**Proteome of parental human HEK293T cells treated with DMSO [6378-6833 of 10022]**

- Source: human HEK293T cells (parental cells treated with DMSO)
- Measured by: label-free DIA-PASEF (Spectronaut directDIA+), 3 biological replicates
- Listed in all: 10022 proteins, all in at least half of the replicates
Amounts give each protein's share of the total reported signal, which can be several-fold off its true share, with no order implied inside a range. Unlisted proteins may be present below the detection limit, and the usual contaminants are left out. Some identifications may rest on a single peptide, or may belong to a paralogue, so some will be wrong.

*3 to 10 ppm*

| gene | protein name |
| --- | --- |
| ABCD4 | Lysosomal cobalamin transporter ABCD4 |
| ABHD17B | Alpha/beta hydrolase domain-containing protein 17B |
| ABHD4 | (Lyso)-N-acylphosphatidylethanolamine lipase |
| ABL1 | Tyrosine-protein kinase ABL1 |
| ABLIM1 | Actin-binding LIM protein 1 |
| ABR | Active breakpoint cluster region-related protein |
| ACOX3 | Peroxisomal acyl-coenzyme A oxidase 3 |
| ADAT1 | tRNA-specific adenosine deaminase 1 |
| ADCK2 | Uncharacterized aarF domain-containing protein kinase 2 |
| ADCY3 | Adenylate cyclase type 3 |
| ADGRL3 | Adhesion G protein-coupled receptor L3 |
| AFTPH | Aftiphilin |
| AGGF1 | Angiogenic factor with G patch and FHA domains 1 |
| AGRN | Agrin |
| AIG1 | Androgen-induced gene 1 protein |
| AKAP10 | A-kinase anchor protein 10, mitochondrial |
| ALX4 | Homeobox protein aristaless-like 4 |
| ANAPC16 | Anaphase-promoting complex subunit 16 |
| ANGEL1 | Protein angel homolog 1 |
| ANKRD11 | Ankyrin repeat domain-containing protein 11 |
| ANKRD26 | Ankyrin repeat domain-containing protein 26 |
| ANKRD46 | Ankyrin repeat domain-containing protein 46 |
| ANTXR1 | Anthrax toxin receptor 1 |
| AP4E1 | AP-4 complex subunit epsilon-1 |
| AP4M1 | AP-4 complex subunit mu-1 |
| AP5B1 | AP-5 complex subunit beta-1 |
| AP5S1 | AP-5 complex subunit sigma-1 |
| APOBEC3F | DNA dC->dU-editing enzyme APOBEC-3F |
| APPL2 | DCC-interacting protein 13-beta |
| ARHGAP26 | Rho GTPase-activating protein 26 |
| ARHGEF10 | Rho guanine nucleotide exchange factor 10 |
| ARL5A | ADP-ribosylation factor-like protein 5A |
| ARMC5 | Armadillo repeat-containing protein 5 |
| ARVCF | Splicing regulator ARVCF |
| ATG4A | Cysteine protease ATG4A |
| ATRN | Attractin |
| B4GALT3 | Beta-1,4-galactosyltransferase 3 |
| BAHD1 | Bromo adjacent homology domain-containing 1 protein |
| BANP | Protein BANP |
| BBS2 | BBSome complex member BBS2 |
| BCAM | Basal cell adhesion molecule |
| BCL11A | BCL11 transcription factor A |
| BCL2L11 | Bcl-2-like protein 11 |
| BCL7B | B-cell CLL/lymphoma 7 protein family member B |
| BDH1 | D-beta-hydroxybutyrate dehydrogenase, mitochondrial |
| BEND3 | BEN domain-containing protein 3 |
| BICD1 | Protein bicaudal D homolog 1 |
| BICRA | BRD4-interacting chromatin-remodeling complex-associated protein |
| BLZF1 | Golgin-45 |
| BORA | Protein aurora borealis |
| BRD9 | Bromodomain-containing protein 9 |
| BRSK2 | Serine/threonine-protein kinase BRSK2 |
| BRWD3 | Bromodomain and WD repeat-containing protein 3 |
| C15orf39 | Uncharacterized protein C15orf39 |
| C15orf40 | UPF0235 protein C15orf40 |
| C9orf40 | Uncharacterized protein C9orf40 |
| CADM4 | Cell adhesion molecule 4 |
| CALCOCO1 | Calcium-binding and coiled-coil domain-containing protein 1 |
| CAMKK1 | Calcium/calmodulin-dependent protein kinase kinase 1 |
| CAMKMT | Calmodulin-lysine N-methyltransferase |
| CAMKV | CaM kinase-like vesicle-associated protein |
| CASKIN1 | Caskin-1 |
| CCDC174 | Coiled-coil domain-containing protein 174 |
| CCDC28A | Coiled-coil domain-containing protein 28A |
| CCDC71L | Coiled-coil domain-containing protein 71L |
| CCDC77 | Coiled-coil domain-containing protein 77 |
| CCDC92 | Coiled-coil domain-containing protein 92 |
| CD55 | Complement decay-accelerating factor |
| CD82 | CD82 antigen |
| CDC42SE1 | CDC42 small effector protein 1 |
| CDR2L | Cerebellar degeneration-related protein 2-like |
| CDT1 | DNA replication factor Cdt1 |
| CEBPZOS | Protein CEBPZOS |
| CENPK | Centromere protein K |
| CENPO | Centromere protein O |
| CEP170B | Centrosomal protein of 170 kDa protein B |
| CEP44 | Centrosomal protein of 44 kDa |
| CEP63 | Centrosomal protein of 63 kDa |
| CHPF | Chondroitin sulfate synthase 2 |
| CHPF2 | Chondroitin sulfate glucuronyltransferase |
| CHST11 | Carbohydrate sulfotransferase 11 |
| CHTF8 | Chromosome transmission fidelity protein 8 homolog |
| CINP | Cyclin-dependent kinase 2-interacting protein |
| CISD3 | CDGSH iron-sulfur domain-containing protein 3, mitochondrial |
| CLK4 | Dual specificity protein kinase CLK4 |
| CLTCL1 | Clathrin heavy chain 2 |
| CLUAP1 | Clusterin-associated protein 1 |
| CMC2 | COX assembly mitochondrial protein 2 homolog |
| CNNM2 | Metal transporter CNNM2 |
| COBLL1 | Cordon-bleu protein-like 1 |
| COL18A1 | Collagen alpha-1(XVIII) chain |
| CPEB2 | Cytoplasmic polyadenylation element-binding protein 2 |
| CPNE2 | Copine-2 |
| CRADD | Death domain-containing protein CRADD |
| CREB5 | Cyclic AMP-responsive element-binding protein 5 |
| CRLS1 | Cardiolipin synthase (CMP-forming) |
| CTSH | Pro-cathepsin H |
| CTSV | Cathepsin L2 |
| CUEDC1 | CUE domain-containing protein 1 |
| CYB5D2 | Neuferricin |
| CYTH3 | Cytohesin-3 |
| DAPK1 | Death-associated protein kinase 1 |
| DCAF12 | DDB1- and CUL4-associated factor 12 |
| DCAF15 | DDB1- and CUL4-associated factor 15 |
| DCBLD2 | Discoidin, CUB and LCCL domain-containing protein 2 |
| DDX11L8 | Putative ATP-dependent DNA helicase DDX11-like protein 8 |
| DENND3 | DENN domain-containing protein 3 |
| DESI1 | Desumoylating isopeptidase 1 |
| DGKA | Diacylglycerol kinase alpha |
| DGKZ | Diacylglycerol kinase zeta |
| DIPK1B | Divergent protein kinase domain 1B |
| DLG5 | Disks large homolog 5 |
| DLL4 | Delta-like protein 4 |
| DNAJB14 | DnaJ homolog subfamily B member 14 |
| DNAJB2 | DnaJ homolog subfamily B member 2 |
| DNAJC18 | DnaJ homolog subfamily C member 18 |
| DNAJC6 | Auxilin |
| DNMBP | Dynamin-binding protein |
| DNMT3B | DNA (cytosine-5)-methyltransferase 3B |
| DOP1B | Protein DOP1B |
| DUSP14 | Dual specificity protein phosphatase 14 |
| DZIP3 | E3 ubiquitin-protein ligase DZIP3 |
| EBF2 | Transcription factor COE2 |
| EBF3 | Transcription factor COE3 |
| EHD2 | EH domain-containing protein 2 |
| EIF4EBP1 | Eukaryotic translation initiation factor 4E-binding protein 1 |
| ELK1 | ETS domain-containing protein Elk-1 |
| EME1 | Structure-specific endonuclease subunit EME1 |
| ENOSF1 | Mitochondrial enolase superfamily member 1 |
| ENPEP | Glutamyl aminopeptidase |
| ENSEMBL:ENSBTAP00000023055 | taurus) 68 kDa protein |
| EPHA2 | Ephrin type-A receptor 2 |
| EPHA4 | Ephrin type-A receptor 4 |
| EPHB3 | Ephrin type-B receptor 3 |
| EPHX2 | Bifunctional epoxide hydrolase 2 |
| ERICH1 | Glutamate-rich protein 1 |
| ESCO2 | N-acetyltransferase ESCO2 |
| ESRP2 | Epithelial splicing regulatory protein 2 |
| EXOG | Nuclease EXOG, mitochondrial |
| FAM193A | Protein FAM193A |
| FAM98C | Protein FAM98C |
| FANCA | Fanconi anemia group A protein |
| FANCC | Fanconi anemia group C protein |
| FBRSL1 | Fibrosin-1-like protein |
| FBXO11 | F-box only protein 11 |
| FBXO38 | F-box only protein 38 |
| FBXO4 | F-box only protein 4 |
| FBXO45 | F-box/SPRY domain-containing protein 1 |
| FCSK | L-fucose kinase |
| FERRY3 | Ferry endosomal RAB5 effector complex subunit 3 |
| FGF2 | Fibroblast growth factor 2 |
| FKRP | Ribitol 5-phosphate transferase FKRP |
| FLRT3 | Leucine-rich repeat transmembrane protein FLRT3 |
| FOXO1 | Forkhead box protein O1 |
| FRMD8 | FERM domain-containing protein 8 |
| FRRS1 | Ferric-chelate reductase 1 |
| FUT8 | Alpha-(1,6)-fucosyltransferase |
| G6PC3 | Glucose-6-phosphatase 3 |
| GCH1 | GTP cyclohydrolase 1 |
| GGNBP2 | Gametogenetin-binding protein 2 |
| GGT7 | Glutathione hydrolase 7 |
| GLRX2 | Glutaredoxin-2, mitochondrial |
| GMEB1 | Glucocorticoid modulatory element-binding protein 1 |
| GPBP1 | Vasculin |
| GPBP1L1 | Vasculin-like protein 1 |
| GPC1 | Glypican-1 |
| GPC6 | Glypican-6 |
| GTF2A2 | Transcription initiation factor IIA subunit 2 |
| GTF2H1 | General transcription factor IIH subunit 1 |
| GULP1 | PTB domain-containing engulfment adapter protein 1 |
| H6PD | GDH/6PGL endoplasmic bifunctional protein |
| HASPIN | Serine/threonine-protein kinase haspin |
| HDAC7 | Histone deacetylase 7 |
| HECA | Headcase protein homolog |
| HELZ2 | 3'-5' exoribonuclease HELZ2 |
| HGSNAT | Heparan-alpha-glucosaminide N-acetyltransferase |
| HLA-DPB1 | HLA class II histocompatibility antigen, DP beta 1 chain |
| HMGXB3 | HMG domain-containing protein 3 |
| HOMEZ | Homeobox and leucine zipper protein Homez |
| HOXA11 | Homeobox protein Hox-A11 |
| HOXC11 | Homeobox protein Hox-C11 |
| HSCB | Iron-sulfur cluster co-chaperone protein HscB |
| ICE1 | Little elongation complex subunit 1 |
| IER3IP1 | Immediate early response 3-interacting protein 1 |
| IFNGR1 | Interferon gamma receptor 1 |
| IFT57 | Intraflagellar transport protein 57 homolog |
| IFT88 | Intraflagellar transport protein 88 homolog |
| ING3 | Inhibitor of growth protein 3 |
| INO80B | INO80 complex subunit B |
| IQCC | IQ domain-containing protein C |
| IRS1 | Insulin receptor substrate 1 |
| ITFG1 | T-cell immunomodulatory protein |
| ITFG2 | KICSTOR complex protein ITFG2 |
| ITGA1 | Integrin alpha-1 |
| ITM2C | Integral membrane protein 2C |
| ITPR1 | Inositol 1,4,5-trisphosphate-gated calcium channel ITPR1 |
| KATNAL1 | Katanin p60 ATPase-containing subunit A-like 1 |
| KBTBD11 | Kelch repeat and BTB domain-containing protein 11 |
| KBTBD4 | Kelch repeat and BTB domain-containing protein 4 |
| KCTD2 | BTB/POZ domain-containing protein KCTD2 |
| KCTD20 | BTB/POZ domain-containing protein KCTD20 |
| KCTD6 | BTB/POZ domain-containing protein KCTD6 |
| KDM5B | Lysine-specific demethylase 5B |
| KDM8 | Bifunctional peptidase and arginyl-hydroxylase JMJD5 |
| KHNYN | Protein KHNYN |
| KIAA0586 | Protein TALPID3 |
| KIAA1549 | UPF0606 protein KIAA1549 |
| KIRREL1 | Kin of IRRE-like protein 1 |
| KLHDC10 | Kelch domain-containing protein 10 |
| KLHL26 | Kelch-like protein 26 |
| KRIT1 | Krev interaction trapped protein 1 |
| KSR1 | Kinase suppressor of Ras 1 |
| KXD1 | KxDL motif-containing protein 1 |
| LAGE3 | EKC/KEOPS complex subunit LAGE3 |
| LIG4 | DNA ligase 4 |
| LPCAT4 | Lysophospholipid acyltransferase LPCAT4 |
| LRCH1 | Leucine-rich repeat and calponin homology domain-containing protein 1 |
| LRRC42 | Leucine-rich repeat-containing protein 42 |
| LSM11 | U7 snRNA-associated Sm-like protein LSm11 |
| LZTS2 | Leucine zipper putative tumor suppressor 2 |
| MAD2L1BP | MAD2L1-binding protein |
| MAP3K1 | Mitogen-activated protein kinase kinase kinase 1 |
| MAP4K3 | Mitogen-activated protein kinase kinase kinase kinase 3 |
| MAPKAP1 | Target of rapamycin complex 2 subunit MAPKAP1 |
| MARCHF7 | E3 ubiquitin-protein ligase MARCHF7 |
| MBTPS2 | Membrane-bound transcription factor site-2 protease |
| MCC | Colorectal mutant cancer protein |
| MDK | Midkine |
| MECOM | Histone-lysine N-methyltransferase MECOM |
| MED13 | Mediator of RNA polymerase II transcription subunit 13 |
| MEX3A | RNA-binding protein MEX3A |
| MFSD4B | Sodium-dependent glucose transporter 1 |
| MGRN1 | E3 ubiquitin-protein ligase MGRN1 |
| MIER3 | Mesoderm induction early response protein 3 |
| MINK1 | Misshapen-like kinase 1 |
| MMP15 | Matrix metalloproteinase-15 |
| MOB3A | MOB kinase activator 3A |
| MOCS1 | Molybdenum cofactor biosynthesis protein 1 |
| MPLKIP | M-phase-specific PLK1-interacting protein |
| MRPL32 | Large ribosomal subunit protein bL32m |
| MSANTD2 | Myb/SANT-like DNA-binding domain-containing protein 2 |
| MSL2 | E3 ubiquitin-protein ligase MSL2 |
| MSX2 | Homeobox protein MSX-2 |
| MTFR1 | Mitochondrial fission regulator 1 |
| MTIF3 | Translation initiation factor IF-3, mitochondrial |
| MTNAP1 | Mitochondrial nucleoid-associated protein 1 |
| MYD88 | Myeloid differentiation primary response protein MyD88 |
| MYO19 | Unconventional myosin-XIX |
| MYSM1 | Deubiquitinase MYSM1 |
| N4BP2 | NEDD4-binding protein 2 |
| NAA38 | N-alpha-acetyltransferase 38, NatC auxiliary subunit |
| NAB2 | NGFI-A-binding protein 2 |
| NAGPA | N-acetylglucosamine-1-phosphodiester alpha-N-acetylglucosaminidase |
| NAPRT | Nicotinate phosphoribosyltransferase |
| NAT1 | Arylamine N-acetyltransferase 1 |
| NCOA1 | Nuclear receptor coactivator 1 |
| NCOA7 | Nuclear receptor coactivator 7 |
| NDST1 | Bifunctional heparan sulfate N-deacetylase/N-sulfotransferase 1 |
| NDUFA3 | NADH dehydrogenase [ubiquinone] 1 alpha subcomplex subunit 3 |
| NFAT5 | Nuclear factor of activated T-cells 5 |
| NGRN | Neugrin |
| NHSL3 | NHS-like protein 3 |
| NIN | Ninein |
| NKX2-4 | Homeobox protein Nkx-2.4 |
| NOL12 | Nucleolar protein 12 |
| NOMO1 | BOS complex subunit NOMO1 |
| NOS1AP | Carboxyl-terminal PDZ ligand of neuronal nitric oxide synthase protein |
| NR2C1 | Nuclear receptor subfamily 2 group C member 1 |
| NR2F1 | COUP transcription factor 1 |
| NRCAM | Neuronal cell adhesion molecule |
| NSMAF | Protein FAN |
| OFD1 | Centriole and centriolar satellite protein OFD1 |
| OXNAD1 | Oxidoreductase NAD-binding domain-containing protein 1 |
| P3H4 | Endoplasmic reticulum protein SC65 |
| PAN3 | PAN2-PAN3 deadenylation complex subunit PAN3 |
| PCGF6 | Polycomb group RING finger protein 6 |
| PCYOX1L | Prenylcysteine oxidase 1-like |
| PDSS2 | All trans-polyprenyl-diphosphate synthase PDSS2 |
| PET100 | Protein PET100 homolog, mitochondrial |
| PEX12 | Peroxisome assembly protein 12 |
| PEX13 | Peroxisomal membrane protein PEX13 |
| PGBD5 | PiggyBac transposable element-derived protein 5 |
| PHACTR2 | Phosphatase and actin regulator 2 |
| PHF20L1 | PHD finger protein 20-like protein 1 |
| PIGA | Phosphatidylinositol N-acetylglucosaminyltransferase subunit A |
| PIK3C2B | Phosphatidylinositol 4-phosphate 3-kinase C2 domain-containing subunit beta |
| PIK3R3 | Phosphatidylinositol 3-kinase regulatory subunit gamma |
| PIP4P1 | Type 1 phosphatidylinositol 4,5-bisphosphate 4-phosphatase |
| PIP5K1C | Phosphatidylinositol 4-phosphate 5-kinase type-1 gamma |
| PLAT | Tissue-type plasminogen activator |
| PLEKHA3 | Pleckstrin homology domain-containing family A member 3 |
| PNMA1 | Paraneoplastic antigen Ma1 |
| POLR2D | DNA-directed RNA polymerase II subunit RPB4 |
| POMP | Proteasome maturation protein |
| POMT2 | Protein O-mannosyl-transferase 2 |
| POU3F2 | POU domain, class 3, transcription factor 2 |
| PPFIA3 | Liprin-alpha-3 |
| PPM1L | Protein phosphatase 1L |
| PPP1R16A | Protein phosphatase 1 regulatory subunit 16A |
| PPP1R21 | Protein phosphatase 1 regulatory subunit 21 |
| PPP2R3B | Serine/threonine-protein phosphatase 2A regulatory subunit B'' subunit beta |
| PRDM10 | PR domain zinc finger protein 10 |
| PRDM15 | PR domain zinc finger protein 15 |
| PRNP | Major prion protein |
| PRR12 | Proline-rich protein 12 |
| PTEN | Phosphatidylinositol 3,4,5-trisphosphate 3-phosphatase and dual-specificity protein phosphatase PTEN |
| PTPN3 | Tyrosine-protein phosphatase non-receptor type 3 |
| PTPRB | Receptor-type tyrosine-protein phosphatase beta |
| PTPRU | Receptor-type tyrosine-protein phosphatase U |
| PTRH1 | Peptidyl-tRNA hydrolase |
| PUS10 | tRNA pseudouridine synthase Pus10 |
| PWWP2A | PWWP domain-containing protein 2A |
| PYGO2 | Pygopus homolog 2 |
| Q1RMK2 | (Bos taurus) IGHM protein |
| RAB3B | Ras-related protein Rab-3B |
| RAD17 | Cell cycle checkpoint protein RAD17 |
| RAD9A | Cell cycle checkpoint control protein RAD9A |
| RBL2 | Retinoblastoma-like protein 2 |
| RBM18 | Probable RNA-binding protein 18 |
| RBMS2 | RNA-binding motif, single-stranded-interacting protein 2 |
| RC3H1 | Roquin-1 |
| RERE | Arginine-glutamic acid dipeptide repeats protein |
| REV1 | DNA repair protein REV1 |
| RIC8B | Chaperone Ric-8B |
| RILPL1 | RILP-like protein 1 |
| RITA1 | RBPJ-interacting and tubulin-associated protein 1 |
| RLIM | E3 ubiquitin-protein ligase RLIM |
| RNF41 | E3 ubiquitin-protein ligase NRDP1 |
| RPAIN | RPA-interacting protein |
| RPGRIP1L | Protein fantom |
| RRAS | Ras-related protein R-Ras |
| RSAD1 | Radical S-adenosyl methionine domain-containing protein 1, mitochondrial |
| SAMD11 | Sterile alpha motif domain-containing protein 11 |
| SASH1 | SAM and SH3 domain-containing protein 1 |
| SAV1 | Protein salvador homolog 1 |
| SCAPER | S phase cyclin A-associated protein in the endoplasmic reticulum |
| SDC1 | Syndecan-1 |
| SDSL | Serine dehydratase-like |
| SECISBP2 | Selenocysteine insertion sequence-binding protein 2 |
| SELENON | Selenoprotein N |
| SEMA3C | Semaphorin-3C |
| SENP2 | Sentrin-specific protease 2 |
| SENP6 | Sentrin-specific protease 6 |
| SERINC3 | Serine incorporator 3 |
| SFMBT2 | Scm-like with four MBT domains protein 2 |
| SH2D4A | SH2 domain-containing protein 4A |
| SH3BP4 | SH3 domain-binding protein 4 |
| SHB | SH2 domain-containing adapter protein B |
| SIK2 | Serine/threonine-protein kinase SIK2 |
| SINHCAF | SIN3-HDAC complex-associated factor |
| SIPA1L3 | Signal-induced proliferation-associated 1-like protein 3 |
| SLC12A7 | Solute carrier family 12 member 7 |
| SLC25A16 | Solute carrier family 25 member 16 |
| SLC26A6 | Solute carrier family 26 member 6 |
| SLC2A8 | Solute carrier family 2, facilitated glucose transporter member 8 |
| SLC30A6 | Zinc transporter 6 |
| SLC35F1 | Solute carrier family 35 member F1 |
| SLC38A10 | Solute carrier family 38 member 10 |
| SLC38A7 | Sodium-coupled neutral amino acid transporter 7 |
| SLC39A11 | Zinc transporter ZIP11 |
| SLC39A3 | Zinc transporter ZIP3 |
| SLC5A3 | Sodium/myo-inositol cotransporter |
| SLC67A1 | Solute carrier family 67 member A1 |
| SMOC1 | SPARC-related modular calcium-binding protein 1 |
| SNAPC4 | snRNA-activating protein complex subunit 4 |
| SNX33 | Sorting nexin-33 |
| SNX8 | Sorting nexin-8 |
| SORBS1 | Sorbin and SH3 domain-containing protein 1 |
| SPAG1 | Sperm-associated antigen 1 |
| SPTBN4 | Spectrin beta chain, non-erythrocytic 4 |
| SREK1IP1 | Protein SREK1IP1 |
| STAMBPL1 | AMSH-like protease |
| STARD13 | StAR-related lipid transfer protein 13 |
| STAT2 | Signal transducer and activator of transcription 2 |
| STK17B | Serine/threonine-protein kinase 17B |
| STX16 | Syntaxin-16 |
| STX2 | Syntaxin-2 |
| STX3 | Syntaxin-3 |
| SUPT20H | Transcription factor SPT20 homolog |
| SUPT3H | Transcription initiation protein SPT3 homolog |
| SYN3 | Synapsin-3 |
| SYNJ2 | Synaptojanin-2 |
| SYPL2 | Synaptophysin-like protein 2 |
| TADA2A | Transcriptional adapter 2-alpha |
| TBC1D25 | TBC1 domain family member 25 |
| TCEAL3 | Transcription elongation factor A protein-like 3 |
| TCF12 | Transcription factor 12 |
| TCTN3 | Tectonic-3 |
| TENT2 | Poly(A) RNA polymerase GLD2 |
| TGFB1 | Transforming growth factor beta-1 proprotein |
| TIFA | TRAF-interacting protein with FHA domain-containing protein A |
| TIMM10 | Mitochondrial import inner membrane translocase subunit Tim10 |
| TIMM17A | Mitochondrial import inner membrane translocase subunit Tim17-A |
| TLCD1 | TLC domain-containing protein 1 |
| TLN2 | Talin-2 |
| TMEM101 | Transmembrane protein 101 |
| TMEM131L | Transmembrane protein 131-like |
| TMEM161B | Transmembrane protein 161B |
| TMEM18 | Transmembrane protein 18 |
| TMEM181 | Transmembrane protein 181 |
| TMEM184C | Transmembrane protein 184C |
| TMEM63A | Mechanosensitive cation channel TMEM63A |
| TMEM63B | Mechanosensitive cation channel TMEM63B |
| TNFAIP8 | Tumor necrosis factor alpha-induced protein 8 |
| TNRC18 | Trinucleotide repeat-containing gene 18 protein |
| TPBG | Trophoblast glycoprotein |
| TRAF3IP1 | TRAF3-interacting protein 1 |
| TRAPPC9 | Trafficking protein particle complex subunit 9 |
| TRIM9 | E3 ubiquitin-protein ligase TRIM9 |
| TRIO | Triple functional domain protein |
| TRIOBP | TRIO and F-actin-binding protein |
| TRMT44 | Probable tRNA (uracil-O(2)-)-methyltransferase |
| TRMT61B | tRNA (adenine(58)-N(1))-methyltransferase, mitochondrial |
| TSTD2 | Thiosulfate sulfurtransferase/rhodanese-like domain-containing protein 2 |
| TTBK2 | Tau-tubulin kinase 2 |
| TTC14 | Tetratricopeptide repeat protein 14 |
| TUBE1 | Tubulin epsilon chain |
| UEVLD | Ubiquitin-conjugating enzyme E2 variant 3 |
| ULBP3 | UL16-binding protein 3 |
| USB1 | U6 snRNA phosphodiesterase 1 |
| USF1 | Upstream stimulatory factor 1 |
| USP37 | Ubiquitin carboxyl-terminal hydrolase 37 |
| VANGL2 | Vang-like protein 2 |
| VSNL1 | Visinin-like protein 1 |
| VTI1A | Vesicle transport through interaction with t-SNAREs homolog 1A |
| WIPF1 | WAS/WASL-interacting protein family member 1 |
| WNK3 | Serine/threonine-protein kinase WNK3 |
| WWP1 | NEDD4-like E3 ubiquitin-protein ligase WWP1 |
| YBEY | Endoribonuclease YbeY |
| YIPF1 | Protein YIPF1 |
| YJU2B | Probable splicing factor YJU2B |
| ZBTB40 | Zinc finger and BTB domain-containing protein 40 |
| ZCRB1 | Zinc finger CCHC-type and RNA-binding motif-containing protein 1 |
| ZDHHC17 | Palmitoyltransferase ZDHHC17 |
| ZDHHC8 | Palmitoyltransferase ZDHHC8 |
| ZEB1 | Zinc finger E-box-binding homeobox 1 |
| ZEB2 | Zinc finger E-box-binding homeobox 2 |
| ZFAND2B | AN1-type zinc finger protein 2B |
| ZFHX4 | Zinc finger homeobox protein 4 |
| ZFP64 | Zinc finger protein 64 |
| ZFP91 | E3 ubiquitin-protein ligase ZFP91 |
| ZKSCAN8 | Zinc finger protein with KRAB and SCAN domains 8 |
| ZMAT5 | Zinc finger matrin-type protein 5 |
| ZNF226 | Zinc finger protein 226 |
| ZNF292 | Zinc finger protein 292 |
| ZNF324 | Zinc finger protein 324A |
| ZNF414 | Zinc finger protein 414 |
| ZNF430 | Zinc finger protein 430 |
| ZNF48 | Zinc finger protein 48 |
| ZNF580 | Zinc finger protein 580 |
| ZNF639 | Zinc finger protein 639 |
| ZNF740 | Zinc finger protein 740 |
| ZNF749 | Zinc finger protein 749 |
| ZNHIT1 | Zinc finger HIT domain-containing protein 1 |
| ZRANB1 | Ubiquitin thioesterase ZRANB1 |
| ZSWIM8 | Zinc finger SWIM domain-containing protein 8 |